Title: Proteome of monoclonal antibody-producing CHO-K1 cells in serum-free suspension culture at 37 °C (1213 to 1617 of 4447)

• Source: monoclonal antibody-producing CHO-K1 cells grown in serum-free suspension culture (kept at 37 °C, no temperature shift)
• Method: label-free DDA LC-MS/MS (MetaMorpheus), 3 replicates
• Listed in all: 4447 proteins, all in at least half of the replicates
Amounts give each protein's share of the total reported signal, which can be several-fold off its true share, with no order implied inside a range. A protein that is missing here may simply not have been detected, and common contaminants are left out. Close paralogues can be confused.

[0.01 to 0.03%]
Aaas (Aladin); AARS (Alanine--tRNA ligase); Acot7 (Cytosolic acyl coenzyme A thioester hydrolase); Akr1e2 (1,5-anhydro-D-fructose reductase); Akt1 (RAC-alpha serine/threonine-protein kinase); Ampd2 (AMP deaminase); Anapc7 (Anaphase-promoting complex subunit 7); Ap3m1 (AP-3 complex subunit mu-1); Apeh (Acylamino-acid-releasing enzyme); Arfgap3 (ADP-ribosylation factor GTPase-activating protein 3); Arfip1 (Arfaptin-1); Arl3 (ADP-ribosylation factor-like protein 3).
Asns (Asparagine synthetase [glutamine-hydrolyzing]); Bola2b (BolA family member 2B); Bphl (Biphenyl hydrolase like); C2H12orf10 (Chromosome 2 C12orf10 homolog); Camk1 (Calcium/calmodulin dependent protein kinase I); Casp8 (Caspase-8); Cc2d1b (Coiled-coil and C2 domain containing 1B); Ccdc86 (Coiled-coil domain-containing protein 86); Ccdc93 (Coiled-coil domain-containing protein 93); Cd2bp2 (CD2 antigen cytoplasmic tail-binding protein 2); Cdk5rap3 (CDK5 regulatory subunit-associated protein 3); Chchd3 (Coiled-coil-helix-coiled-coil-helix domain containing 3).
CHO-CR (Carbonyl reductase (NADPH)); Chordc1 (Cysteine and histidine-rich domain-containing protein 1); Cit (Citron Rho-interacting kinase); Coasy (Coenzyme A synthase); Comt (Catechol O-methyltransferase); Cops6 (COP9 signalosome complex subunit 6); Cpne3 (Copine-3); Csk (Tyrosine-protein kinase); Cstb (Cystatin-B); Dad1 (Dolichyl-diphosphooligosaccharide--protein glycosyltransferase subunit DAD1); Dars2 (Aspartate--tRNA ligase, mitochondrial isoform X1); Ddx24 (ATP-dependent RNA helicase).
Ddx56 (RNA helicase); Dhps (Deoxyhypusine synthase); Dhrs1 (Dehydrogenase/reductase 1); DHX29 (ATP-dependent RNA helicase DHX29); Dnajb1 (DnaJ heat shock protein family (Hsp40) member B1); Dnph1 (2'-deoxynucleoside 5'-phosphate N-hydrolase 1); Dnttip2 (Deoxynucleotidyltransferase terminal-interacting protein 2); Dpf2 (Double PHD fingers 2); Drg2 (Developmentally-regulated GTP-binding protein 2); Dstn (Destrin); Eif2b4 (Translation initiation factor eIF2B subunit delta); Eif3m (Eukaryotic translation initiation factor 3 subunit M).
Emc7 (ER membrane protein complex subunit 7); Emg1 (EMG1 N1-specific pseudouridine methyltransferase); Ercc6l (DNA excision repair protein ERCC-6-like); Ewsr1 (RNA-binding protein EWS); Fau (FAU ubiquitin like and ribosomal protein S30 fusion); Fhl2 (Four and a half LIM domains 2); Ftsj3 (pre-rRNA processing protein FTSJ3); Gabarapl2 (GABA type A receptor associated protein like 2); Ghitm (Growth hormone-inducible transmembrane protein); Gja1 (Gap junction protein); Golim4 (Golgi integral membrane protein 4); Gtf2f2 (General transcription factor IIF subunit 2).
H671_3g8826 (RNA helicase); H671_4g13040 (Eukaryotic translation initiation factor 4H); H671_6g15793 (Plasminogen activator inhibitor 1 RNA-binding protein); Hebp1 (Heme-binding protein 1); Hsd17b12 (Very-long-chain 3-oxoacyl-CoA reductase); I79_000047 (Protein enabled-like); I79_000077 (Mitochondrial amidoxime reducing component 2); I79_000633 (UBX domain-containing protein 7); I79_000762 (Plastin-1); I79_000951 (NADPH:adrenodoxin oxidoreductase, mitochondrial); I79_001079 (Zinc finger protein 830); I79_001087 (Notchless protein-like 1).
I79_001128 (Structural maintenance of chromosomes protein 2); I79_001178 (60S ribosomal protein L6); I79_001208 (Replication factor C subunit 5); I79_001266 (Cytoplasmic dynein 1 intermediate chain 2); I79_001309 (Ribosomal protein L19); I79_001326 (Protein DEK); I79_001449 (2',5'-phosphodiesterase 12); I79_001451 (DCC-interacting protein 13-alpha); I79_001497 (Exportin-7); I79_001560 (Echinoderm microtubule-associated protein-like 4); I79_001612 (Glycerol-3-phosphate dehydrogenase); I79_001717 (Protein flightless-1-like).
I79_001722 (Serine hydroxymethyltransferase); I79_001874 (Sorting nexin-5); I79_002008 (Serine/threonine-protein phosphatase); I79_002087 (High mobility group protein B1); I79_002308 (Nuclear pore complex protein Nup133); I79_002448 (Contactin-associated protein-like 2); I79_002464 (Cell division protein kinase 6); I79_002493 (Translocation protein SEC63-like); I79_002617 (Dolichyl-diphosphooligosaccharide--protein glycosyltransferase subunit 2); I79_002686 (Cleavage and polyadenylation specificity factor subunit 6); I79_002792 (Proteasome subunit beta type-6); I79_002801 (Profilin-1).
I79_002808 (Nuclear pore complex protein Nup88); I79_002996 (Nucleolar protein 58); I79_003224 (Signal recognition particle receptor subunit beta); I79_003749 (Eukaryotic translation initiation factor 3 subunit J); I79_003770 (Microtubule-associated protein 1A); I79_003771 (Transformation related protein 53 binding protein 1); I79_003917 (FAS-associated factor 2); I79_003937 (aldehyde dehydrogenase (NAD(+))); I79_003959 (Tripartite motif-containing protein 25); I79_003961 (A kinase anchor protein 1, mitochondrial); I79_004040 (Synaptojanin-2-binding protein); I79_004066 (Vesicle transport through interaction with t-SNAREs-like 1B).
I79_004137 (Endoplasmic reticulum junction formation protein lunapark); I79_004280 (Actin-related protein 2/3 complex subunit 3); I79_004314 (CAP-Gly domain-containing linker protein 1); I79_004425 (MAGUK p55 subfamily member 6); I79_004455 (CLIP-associating protein 2); I79_004682 (non-specific serine/threonine protein kinase); I79_004748 (Branched-chain-amino-acid aminotransferase); I79_004826 (Aminopeptidase B); I79_004966 (U3 small nucleolar RNA-associated protein 14-like A); I79_005175 (Epidermal growth factor receptor substrate 15-like 1); I79_005177 (AP-1 complex subunit mu-1); I79_005225 (Transcription factor A, mitochondrial).
I79_005254 (WW domain-binding protein 11); I79_005285 (NADH dehydrogenase [ubiquinone] 1 alpha subcomplex subunit 10, mitochondrial); I79_005459 (SPARC); I79_005487 (Exosome complex exonuclease RRP44); I79_005522 (Acyl-CoA-binding protein); I79_005547 (Thioredoxin-like protein 1); I79_005553 (Gamma-soluble NSF attachment protein); I79_005614 (HEAT repeat-containing protein 3); I79_005618 (Uncharacterized protein C16orf78); I79_005807 (Dynein light intermediate chain); I79_005885 (Ribonucleoprotein PTB-binding 1); I79_005967 (Rho guanine nucleotide exchange factor 6).
I79_006172 (Leucyl-cystinyl aminopeptidase); I79_006265 (Endonuclease domain-containing 1 protein); I79_006289 (Acidic leucine-rich nuclear phosphoprotein 32 family member); I79_006440 (Electron transfer flavoprotein-ubiquinone oxidoreductase); I79_006661 (Ubiquitin carboxyl-terminal hydrolase); I79_006726 (Protein quaking); I79_006764 (Acidic leucine-rich nuclear phosphoprotein 32 family member); I79_006854 (Autoimmune regulator); I79_006898 (Uncharacterized protein KIAA1522); I79_007100 (Sperm-associated antigen 16 protein); I79_007123 (non-specific serine/threonine protein kinase); I79_007226 (deoxyribose-phosphate aldolase).
I79_007253 (Tyrosine-protein kinase BAZ1B); I79_007265 (14-3-3 protein gamma); I79_007293 (Procollagen-lysine,2-oxoglutarate 5-dioxygenase 3); I79_007497 (Microtubule-associated proteins 1A/1B light chain 3A); I79_008053 (Transcriptional repressor p66-beta); I79_008200 (Scaffold attachment factor B1); I79_008318 (PAT complex subunit CCDC47); I79_008395 (Trans-2,3-enoyl-CoA reductase); I79_008488 (Heterogeneous nuclear ribonucleoprotein F); I79_008493 (Splicing factor, arginine/serine-rich 6); I79_008800 (DnaJ homolog subfamily C member 2); I79_008816 (Neuron navigator 2).
I79_008999 (Glucosamine-6-phosphate isomerase); I79_009022 (Protein HIRA); I79_009089 (protein-tyrosine-phosphatase); I79_009411 (KDEL motif-containing protein 2); I79_009453 (Clathrin interactor 1); I79_009468 (La-related protein 1); I79_009500 (Mitogen-activated protein kinase 1); I79_009597 (NAD(P)H-hydrate epimerase); I79_009807 (Transmembrane 9 superfamily member); I79_010092 (Voltage-dependent anion-selective channel protein 3); I79_010268 (peptidylprolyl isomerase); I79_010324 (Malectin).
I79_010366 (Iron-sulfur cluster assembly enzyme ISCU, mitochondrial); I79_010384 (Protein transport protein Sec61 subunit alpha isoform 1); I79_010492 (Ubiquitin carboxyl-terminal hydrolase 48); I79_010752 (Alpha-actinin-4); I79_010753 (Alpha-actinin-4); I79_010774 (RNA polymerase II-associated factor 1 homolog); I79_011104 (C-terminal-binding protein 1); I79_011130 (Peptidyl-prolyl cis-trans isomerase); I79_011366 (Plasma membrane calcium-transporting ATPase 1); I79_011588 (Nucleolar transcription factor 1); I79_011629 (General transcription factor II-I); I79_011831 (Sister chromatid cohesion protein PDS5-like B).
I79_011858 (Synaptobrevin-like YKT6); I79_012269 (Histone deacetylase 6); I79_012322 (methylmalonate-semialdehyde dehydrogenase (CoA acylating)); I79_012377 (long-chain-fatty-acid--CoA ligase); I79_012406 (U1 small nuclear ribonucleoprotein A); I79_012480 (Transcriptional regulator ATRX); I79_012537 (Protein bicaudal D-like 2); I79_012577 (Heterogeneous nuclear ribonucleoprotein H); I79_012586 (Vesicle-trafficking protein SEC22b); I79_012808 (Suprabasin); I79_012811 (Aspartyl/asparaginyl beta-hydroxylase); I79_012879 (S-adenosylmethionine synthase).
I79_013167 (Guanine nucleotide-binding protein-like 1); I79_013208 (Serine/threonine-protein kinase OSR1); I79_013210 (3-ketoacyl-CoA thiolase B, peroxisomal); I79_013265 (Condensin complex subunit 3); I79_013332 (Serine/threonine-protein phosphatase 2A 56 kDa regulatory subunit); I79_013473 (Prostaglandin E synthase 3); I79_013956 (Host cell factor); I79_013967 (Translocon-associated protein subunit delta); I79_013987 (V-type proton ATPase subunit H); I79_013994 (Splicing factor, arginine/serine-rich 7); I79_013997 (Heterogeneous nuclear ribonucleoprotein L-like); I79_014098 (Cytoplasmic FMR1-interacting protein).
I79_014208 (Putative G-protein coupled receptor 111); I79_014341 (Acyl-coenzyme A oxidase); I79_014360 (Ubiquitin-conjugating enzyme E2 O); I79_014563 (Iron-sulfur clusters transporter ABCB7, mitochondrial); I79_014650 (Parafibromin); I79_014746 (THO complex subunit 1); I79_014846 (Golgi resident protein GCP60); I79_014877 (Ribose-phosphate pyrophosphokinase 1); I79_014897 (Clustered mitochondria protein homolog); I79_015746 (AP2-associated protein kinase 1); I79_015748 (NFU1 iron-sulfur cluster scaffold homolog, mitochondrial); I79_015800 (Beta-hexosaminidase).
I79_016151 (60S ribosomal protein L10); I79_016195 (AT-rich interactive domain-containing protein 1A); I79_016243 (Armadillo repeat-containing protein 10); I79_016255 (Cullin-4B); I79_016328 (Serine/threonine-protein phosphatase 4 regulatory subunit 1); I79_016476 (RNA helicase); I79_016688 (RNA-binding protein NOB1); I79_016821 (Polymerase delta-interacting protein 3); I79_016847 (Transcription factor BTF3); I79_016947 (Myosin-VI); I79_017000 (Liprin-beta-1); I79_017059 (Bystin).
I79_017129 (TRAF family member-associated NF-kappa-B activator); I79_017303 (Isochorismatase domain-containing protein 1); I79_017381 (Synapse-associated protein 1); I79_017602 (UPF0696 protein C11orf68-like); I79_017691 (Annexin); I79_017768 (Casein kinase II subunit alpha); I79_017821 (Translation initiation factor eIF2B subunit epsilon); I79_017870 (Golgi apparatus protein 1); I79_018045 (V-type proton ATPase subunit C); I79_018121 (coproporphyrinogen oxidase); I79_018128 (Calponin); I79_018174 (Serine/threonine-protein phosphatase PP1-alpha catalytic subunit).
I79_018226 (Tubulin-specific chaperone D); I79_018836 (Pleckstrin-likey-like domain family B member 1); I79_019221 (RNA helicase); I79_019273 (Mitochondrial-processing peptidase subunit alpha); I79_019435 (Extended synaptotagmin-2); I79_019497 (Sorting nexin-12); I79_019885 (Signal recognition particle 54 kDa protein); I79_019962 (Wiskott-Aldrich syndrome protein family member); I79_019991 (DnaJ-like subfamily A member 1); I79_020037 (ER membrane protein complex subunit 1); I79_020105 (Vacuolar protein sorting-associated protein 11 homolog); I79_020488 (Profilin).
I79_020868 (tRNA (34-2'-O)-methyltransferase regulator WDR6); I79_021035 (Rab GDP dissociation inhibitor); I79_021041 (NF-kappa-B essential modulator); I79_021184 (RB1-inducible coiled-coil protein 1); I79_021241 (Nucleoporin 50 kDa); I79_021338 (COP9 signalosome complex subunit 5); I79_021415 (Voltage-gated potassium channel subunit beta-1); I79_021501 (Caseinolytic peptidase B protein-like); I79_021582 (Nucleoporin p54); I79_021855 (F-actin-capping protein subunit alpha); I79_021884 (Beta-glucuronidase); I79_022042 (Arf-GAP domain and FG repeats-containing protein 1).
I79_022091 (Protein kinase C delta-binding protein); I79_022096 (Serine/threonine-protein kinase mTOR); I79_022116 (Heterogeneous nuclear ribonucleoprotein A3); I79_022214 (Cleavage and polyadenylation specificity factor subunit 7); I79_022295 (dynamin GTPase); I79_022343 (UDP-N-acetylglucosamine--peptide N-acetylglucosaminyltransferase 110 kDa subunit); I79_022515 (Serine/threonine-protein phosphatase); I79_023000 (FK506-binding protein 3); I79_023202 (Endothelial differentiation-related factor 1); I79_023269 (Isoamyl acetate-hydrolyzing esterase 1 homolog); I79_023362 (Sulfurtransferase); I79_023463 (Serine/threonine-protein phosphatase 2A activator).
I79_023486 (Endophilin-B1); I79_023583 (Secretory carrier-associated membrane protein); I79_023932 (ATP-binding cassette sub-family D member 3); I79_023988 (Pinin); I79_024041 (Adaptin ear-binding coat-associated protein 2); I79_024082 (Heat shock protein HSP 90-beta); I79_024092 (Pre-mRNA-processing-splicing factor 8); I79_024278 (Protein transport protein Sec24D); I79_024624 (proton-translocating NAD(P)(+) transhydrogenase); I79_024709 (Kynurenine--oxoglutarate transaminase 3); I79_024719 (NADH dehydrogenase [ubiquinone] iron-sulfur protein 6, mitochondrial); I79_024870 (RNA polymerase II-associated protein 3).
I79_025033 (Signal peptidase complex subunit 2); I79_025142 (Tight junction protein ZO-2); I79_025699 (succinate--CoA ligase (ADP-forming)); I79_025823 (Golgi SNAP receptor complex member 2); I79_025881 (Pre-mRNA-processing-splicing factor 8); I79_025983 (Pre-mRNA-processing-splicing factor 8); Idh3g (Isocitrate dehydrogenase); IMPDH (Inosine-5'-monophosphate dehydrogenase); Klhdc4 (Kelch domain containing 4); Las1l (LAS1-like protein); Lcmt1 (Leucine carboxyl methyltransferase 1); Lgmn (Legumain).
Lig3 (DNA ligase); LOC100752071 (40S ribosomal protein S29); LOC100752547 (Histone H1.0); LOC100754041 (Coiled-coil-helix-coiled-coil-helix domain-containing protein 2); LOC100755571 (Signal transducer and activator of transcription); LOC100760666 (Ubiquitin-conjugating enzyme E2 D3); LOC100767953 (RNA-binding protein Luc7-like); LOC100774652 (60S ribosomal protein L32); LOC103162614 (Guanine nucleotide-binding protein subunit gamma); Lxn (Latexin); Map1s (Microtubule-associated protein 1S); Mars2 (Methionine--tRNA ligase, mitochondrial).
Mccc2 (methylcrotonoyl-CoA carboxylase); Mfn2 (Mitofusin-2); Mgst3 (Microsomal glutathione S-transferase 3); Mrpl11 (Large ribosomal subunit protein uL11m); Mrps27 (28S ribosomal protein S27, mitochondrial); Mrps5 (Small ribosomal subunit protein uS5m); Mta2 (Metastasis-associated protein MTA2); Mthfd2 (methenyltetrahydrofolate cyclohydrolase); Naga (Alpha-galactosidase); Nceh1 (Neutral cholesterol ester hydrolase 1); Ndc1 (Nucleoporin NDC1); Ndufa6 (NADH dehydrogenase [ubiquinone] 1 alpha subcomplex subunit 6).
Ndufb10 (NADH dehydrogenase [ubiquinone] 1 beta subcomplex subunit 10); Ndufb4 (NADH dehydrogenase [ubiquinone] 1 beta subcomplex subunit 4); Nifk (MKI67 FHA domain-interacting nucleolar phosphoprotein); Nln (Neurolysin, mitochondrial); Noc2l (Nucleolar complex protein 2 homolog); Nolc1 (Nucleolar and coiled-body phosphoprotein 1 isoform X1); Nop16 (Nucleolar protein 16); Ntmt1 (N-terminal Xaa-Pro-Lys N-methyltransferase 1); Nup58 (Nucleoporin 58); Os9 (Endoplasmic reticulum lectin); Parp3 (Poly [ADP-ribose] polymerase); Pbk (Lymphokine-activated killer T-cell-originated protein kinase).
Pdk3 (Protein-serine/threonine kinase); Pla2g4a (Phospholipase A2); Plbd2 (Phospholipase B-like); Plin2 (Perilipin); POFUT1 (GDP-fucose protein O-fucosyltransferase 1); Pola2 (DNA polymerase alpha subunit B); Pold2 (DNA polymerase delta subunit 2); Polr2h (DNA-directed RNA polymerases I, II, and III subunit RPABC3); Ppie (Peptidyl-prolyl cis-trans isomerase E); Ppm1a (Protein phosphatase 1A); Ppp1r18 (Phostensin); Psme2 (Proteasome activator complex subunit 2).
Psmg1 (Proteasome assembly chaperone 1); Ptbp3 (Polypyrimidine tract-binding protein 3 isoform X9); Pum2 (Pumilio RNA binding family member 2); Pxdn (Peroxidasin); Rab18 (Ras-related protein Rab-18); Rab2b (RAB2B, member RAS oncogene family); Rab32 (Ras-related protein Rab); Rab34 (RAB34, member RAS oncogene family); Rabggta (Geranylgeranyl transferase type-2 subunit alpha); Rbm17 (Splicing factor 45); Rer1 (Protein RER1); Rhog (Ras homolog family member G).
Rnf20 (E3 ubiquitin protein ligase); Rnf40 (E3 ubiquitin protein ligase); Rps6ka3 (Ribosomal protein S6 kinase alpha-3); Rrm1 (Ribonucleoside-diphosphate reductase); Rrm2 (Ribonucleoside-diphosphate reductase subunit M2); S100a10 (Protein S100-A10); S100a13 (Protein S100-A13); Sar1b (GTP-binding protein SAR1b); Sec11a (Signal peptidase complex catalytic subunit SEC11); Sel1l (Protein sel-1 homolog 1 isoform X1); Sgpl1 (sphinganine-1-phosphate aldolase); Slk (non-specific serine/threonine protein kinase).
SNRPD2 (Small nuclear ribonucleoprotein Sm D2); Snw1 (SNW domain-containing protein 1); Spata5 (ATPase family protein 2 homolog isoform X1); SRI (Sorcin); Srpra (SRP receptor subunit alpha); Srsf5 (Serine and arginine rich splicing factor 5); Stim1 (Stromal interaction molecule 1); Stk4 (Serine/threonine-protein kinase 4); Stt3b (dolichyl-diphosphooligosaccharide--protein glycotransferase); Stxbp3 (Syntaxin-binding protein 3); Tfip11 (Tuftelin-interacting protein 11); Them6 (Protein THEM6).
Tkfc (Triokinase/FMN cyclase); Tmed4 (Transmembrane emp24 domain-containing protein 4); Tmx2 (Thioredoxin-related transmembrane protein 2); Tnpo3 (Transportin-3); Tra2b (Transformer 2 beta homolog); Trappc3 (Trafficking protein particle complex subunit); Trmt2a (tRNA (uracil(54)-C(5))-methyltransferase); Trmt6 (tRNA (adenine(58)-N(1))-methyltransferase non-catalytic subunit TRM6); Tsfm (Elongation factor Ts, mitochondrial); Tubg1 (Tubulin gamma chain); Uba3 (NEDD8-activating enzyme E1 catalytic subunit); Uhrf1 (E3 ubiquitin-protein ligase UHRF).
Usp39 (ubiquitinyl hydrolase 1); Vnn1 (Pantetheinase); Vps18 (Vacuolar protein sorting-associated protein 18 homolog); Vps26b (VPS26, retromer complex component B); Vrk1 (non-specific serine/threonine protein kinase); Vta1 (Vacuolar protein sorting-associated protein VTA1 homolog isoform X1); Wdr5 (WD repeat domain 5); Wipi2 (WD repeat domain phosphoinositide-interacting protein 2); Znf622 (Zinc finger protein 622).